Mus musculus Pfdn6 (Prefoldin subunit 6) (entries 1 to 171 of 342)

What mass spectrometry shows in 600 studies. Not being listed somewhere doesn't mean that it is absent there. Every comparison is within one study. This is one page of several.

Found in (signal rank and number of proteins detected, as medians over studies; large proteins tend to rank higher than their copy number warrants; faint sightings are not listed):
pluripotent stem cells	no. 440 of 7000 (1 study)
oocytes and preimplantation embryos	no. 310 of 2600 (1 study)
pancreatic cancer organoids	no. 450 of 5100 (1 study)
renal proximal tubule cells	no. 290 of 2000 (1 study)
pancreatic cancer cells	no. 550 of 7100 (1 study)
femur	no. 580 of 6200 (1 study)
embryonic cerebral cortex	no. 620 of 6200 (2 studies, 610 to 630)
neuroblastoma tumor	no. 740 of 8200 (2 studies, 650 to 830)
small cell lung cancer cells	no. 690 of 5700 (1 study)
ovary	no. 780 of 6900 (2 studies, 740 to 820)
pelvis	no. 740 of 6100 (1 study)
pancreatic epithelial cells	no. 700 of 5400 (1 study)
forearm bone	no. 790 of 6400 (1 study)
mast cells	no. 800 of 6600 (1 study)
spermatocytes	no. 830 of 7000 (1 study)
C2C12 myoblasts	no. 420 of 1700 (1 study)
Renca cells	no. 320 of 920 (1 study)
activated splenocytes	no. 770 of 5000 (1 study)
CD8+ T cells	no. 880 of 6600 (11 studies, middle half 620 to 1200)
B16-F10 cells	no. 960 of 7400 (1 study)
hepatoma cells	no. 1000 of 8600 (1 study)
Hepa 1-6 cells	no. 1000 of 7800 (1 study)
bone marrow inflammatory monocytes	no. 960 of 6700 (1 study)
embryo	no. 880 of 5400 (2 studies, 730 to 1000)
hematopoietic progenitor cells	no. 980 of 6600 (1 study)
neocortex	no. 870 of 5100 (1 study)
Neuro-2a cells	no. 1000 of 6900 (3 studies, 970 to 1600)
astrocytes	no. 1000 of 6800 (2 studies, 870 to 1200)
Hoxb8 progenitor cells	no. 870 of 4800 (1 study)
8-cell embryo	no. 640 of 2400 (3 studies, 490 to 2100)
BV-2 cells	no. 1000 of 6000 (5 studies, 800 to 2600)
γδT17 cells	no. 1000 of 6100 (1 study)
GT1-7 cells	no. 820 of 3700 (1 study)
activated T cells	no. 650 of 2300 (1 study)
frontal cortex	no. 900 of 4200 (3 studies, 780 to 2500)
oocytes	no. 580 of 1700 (8 studies, middle half 410 to 750)
neural stem cells	no. 890 of 4000 (3 studies, 660 to 1400)
BMA3.1A7 cells	no. 1100 of 5500 (1 study)
morula	no. 810 of 3300 (3 studies, 280 to 2000)
embryo head	no. 1200 of 7400 (1 study)
cardiac outflow tract	no. 1100 of 6200 (1 study)
lung adenocarcinoma cells	no. 1100 of 5500 (1 study)
embryonic stem cells	no. 1000 of 5000 (25 studies, middle half 820 to 1300)
peritoneal macrophages	no. 1200 of 6800 (1 study)
E0771 cells	no. 1100 of 6000 (1 study)
Hoxb8-derived macrophages	no. 1100 of 5100 (2 studies, 770 to 1300)
head	no. 1100 of 5800 (1 study)
cultured microglia	no. 1300 of 7000 (1 study)
pancreatic islets	no. 1300 of 7200 (4 studies, 520 to 5400)
late 2-cell embryo	no. 1100 of 5200 (2 studies, 1000 to 1100)
olfactory bulb	no. 1100 of 5200 (2 studies, 890 to 1300)
MII oocytes	no. 1100 of 5200 (3 studies, 650 to 1200)
2-cell embryo	no. 650 of 1800 (2 studies, 590 to 710)
full-grown oocytes	no. 860 of 3200 (2 studies, 340 to 1400)
Ba/F3 cells	no. 1100 of 4900 (3 studies, 1100 to 1300)
gastruloids	no. 1100 of 5000 (1 study)
1-cell embryo	no. 710 of 2000 (2 studies, 430 to 1000)
skeletal muscle	no. 970 of 3700 (11 studies, middle half 880 to 1800)
blood progenitor cells	no. 1500 of 8300 (1 study)
cortical neurons	no. 1200 of 5200 (8 studies, middle half 930 to 1700)
mammary tumor cells	no. 830 of 2700 (1 study)
blastocyst	no. 1100 of 4300 (4 studies, 820 to 2900)
hypothalamus	no. 1200 of 5000 (8 studies, middle half 940 to 1300)
4-cell embryo	no. 690 of 1700 (4 studies, 390 to 2400)
cortico-hippocampal neurons	no. 1000 of 3800 (1 study)
spermatogonia	no. 1300 of 5900 (2 studies)
bone marrow	no. 1300 of 5700 (2 studies)
iKras PDAC cells	no. 1200 of 5100 (1 study)
spinal cord stem cell cultures	no. 1200 of 4900 (1 study)
spleen	no. 1500 of 7800 (8 studies, middle half 1200 to 1900)
quadriceps muscle	no. 1100 of 4200 (2 studies, 490 to 1800)
immortalized bone marrow-derived macrophages	no. 1200 of 4400 (5 studies, 920 to 1400)
lens	no. 980 of 3100 (2 studies, 830 to 1100)
skin	no. 1300 of 5400 (2 studies, 1100 to 1600)
testis	no. 1500 of 7200 (5 studies, 1200 to 2700)
cultured hippocampal neurons	no. 1200 of 4400 (1 study)
sublingual gland	no. 1100 of 3900 (1 study)
embryonic fibroblasts	no. 1300 of 4800 (24 studies, middle half 1100 to 1500)
Pfa1 cells	no. 1200 of 4100 (1 study)
liver sinusoidal endothelial cells	no. 1500 of 6500 (1 study)
CGR8 cells	no. 1400 of 6000 (1 study)
cytotoxic T cells	no. 1500 of 6600 (5 studies, 1500 to 2300)
cortical projection neurons	no. 710 of 1400 (1 study)
somites	no. 1600 of 7500 (1 study)
activated B cells	no. 1700 of 7800 (2 studies, 1500 to 1800)
thymus	no. 1700 of 7900 (2 studies)
muscle-tendon junction	no. 1100 of 3400 (1 study)
intestine	no. 1500 of 6000 (4 studies, 820 to 2400)
cochlea	no. 740 of 1500 (1 study)
intestinal crypts	no. 1300 of 4100 (1 study)
cortex	no. 1300 of 4200 (3 studies, 1100 to 1600)
NIH-3T3 cells	no. 1300 of 4300 (7 studies, 680 to 2500)
blood plasma	no. 980 of 2400 (1 study)
skin fibroblasts	no. 1500 of 5400 (1 study)
lens fiber cells	no. 970 of 2300 (1 study)
peritoneal exudate cells	no. 1400 of 4700 (1 study)
C2C12 myotubes	no. 1300 of 3800 (3 studies, 810 to 2700)
microglia	no. 1600 of 6100 (8 studies, middle half 1400 to 1700)
AML12 cells	no. 1300 of 4100 (3 studies, 600 to 1500)
splenic red pulp macrophages	no. 1600 of 6400 (1 study)
bone marrow-derived macrophages	no. 1500 of 5600 (10 studies, middle half 1400 to 1900)
round spermatids	no. 1600 of 6100 (2 studies, 1400 to 1800)
forepaw	no. 880 of 1800 (1 study)
reticulocytes	no. 940 of 2000 (1 study)
calvaria	no. 1400 of 4600 (1 study)
small intestine	no. 1800 of 6900 (1 study)
bronchoalveolar lavage fluid	no. 690 of 1100 (1 study)
germinal vesicle oocytes	no. 840 of 1600 (1 study)
spleen T cells	no. 1200 of 3300 (1 study)
epididymal white adipose tissue	no. 1600 of 5500 (4 studies, 980 to 3000)
calvarial osteoblasts	no. 1500 of 4800 (1 study)
muscle	no. 1300 of 3500 (2 studies, 1100 to 1400)
saliva	no. 1100 of 2700 (1 study)
mini-oocytes	no. 1700 of 6000 (1 study)
lymph node T cells	no. 1800 of 7000 (1 study)
CD4+ T cells	no. 1800 of 6600 (8 studies, middle half 1400 to 2500)
cerebral cortex	no. 1700 of 6300 (11 studies, middle half 1600 to 2200)
pre-B cells	no. 1200 of 3000 (2 studies, 390 to 2000)
bEnd.3 cells	no. 1600 of 5300 (2 studies, 1400 to 1800)
bone marrow neutrophils	no. 1400 of 3700 (2 studies, 1300 to 1400)
submandibular gland	no. 1400 of 3900 (1 study)
hippocampal neurons	no. 2000 of 8000 (1 study)
hippocampal CA pyramidal cell layer	no. 1400 of 3800 (1 study)
posterior presomitic mesoderm	no. 1900 of 7400 (1 study)
brain	no. 1600 of 5200 (38 studies, middle half 1200 to 2000)
soleus muscle	no. 1500 of 4500 (6 studies, 660 to 3200)
pancreas	no. 1900 of 7400 (2 studies)
cerebellum	no. 1700 of 5500 (9 studies, middle half 1400 to 2300)
macrophages	no. 1700 of 5500 (2 studies, 1300 to 2000)
cancer-associated fibroblasts	no. 1700 of 5500 (1 study)
anterior presomitic mesoderm	no. 2000 of 7500 (1 study)
lung fibroblasts	no. 1900 of 7100 (1 study)
dentate gyrus granule cell layer	no. 1400 of 3700 (1 study)
spinal cord	no. 1300 of 3300 (5 studies, 880 to 2000)
MutuDC cells	no. 1900 of 6400 (1 study)
granulosa cells	no. 1300 of 3200 (1 study)
lung tumor	no. 1700 of 5000 (2 studies, 1300 to 2000)
T cells	no. 1800 of 6100 (3 studies, 860 to 2900)
metaphase II oocytes	no. 960 of 1600 (1 study)
LLC cells	no. 1800 of 5500 (1 study)
primary hepatocytes	no. 1700 of 4900 (2 studies, 900 to 2400)
rectus femoris muscle	no. 1200 of 2700 (1 study)
RAW264.7 cells	no. 1700 of 5100 (4 studies, 510 to 2100)
preCFU-E bone marrow progenitors	no. 1600 of 4400 (1 study)
tibialis anterior muscle	no. 1100 of 2000 (3 studies, 800 to 1900)
NCU10K cells	no. 1400 of 3600 (1 study)
Hoxb8-derived neutrophils	no. 1500 of 3900 (1 study)
3T3-L1 adipocytes	no. 1300 of 3000 (1 study)
prefrontal cortex	no. 1800 of 5600 (4 studies, 1400 to 2000)
cortical cultures	no. 1300 of 2700 (2 studies, 340 to 2200)
neural progenitor cells	no. 1200 of 2400 (3 studies, 550 to 1200)
gastrocnemius muscle	no. 1400 of 3400 (5 studies, 640 to 1600)
B16 cells	no. 1800 of 5600 (1 study)
preMegE bone marrow progenitors	no. 1600 of 4200 (1 study)
colonic mucus	no. 960 of 1500 (1 study)
peritoneal mast cells	no. 1700 of 4700 (1 study)
Paneth cells (Mus musculus with Salmonella enterica)	no. 1700 of 4600 (1 study)
Pfa1 embryonic fibroblasts	no. 1100 of 1900 (1 study)
spinal cord neural stem cells	no. 1800 of 5400 (1 study)
lung	no. 1800 of 5400 (14 studies, middle half 1400 to 2500)
sciatic nerve	no. 1700 of 4500 (3 studies, 1700 to 4700)
intestinal organoids	no. 1700 of 4400 (2 studies, 1600 to 1700)
ventral tegmental area	no. 1400 of 3200 (1 study)
colon	no. 1700 of 4400 (8 studies, middle half 1500 to 1900)
heart left ventricle	no. 1500 of 3500 (2 studies, 1300 to 1700)
hippocampus	no. 1700 of 4400 (34 studies, middle half 1300 to 2100)
AML cells	no. 1900 of 5600 (1 study)
spleen B cells	no. 2000 of 5900 (2 studies, 1800 to 2200)
heart	no. 1700 of 4300 (24 studies, middle half 1400 to 2100)
right ventricle	no. 1800 of 5000 (2 studies, 1800 to 1900)
Paneth cells	no. 1800 of 4600 (1 study)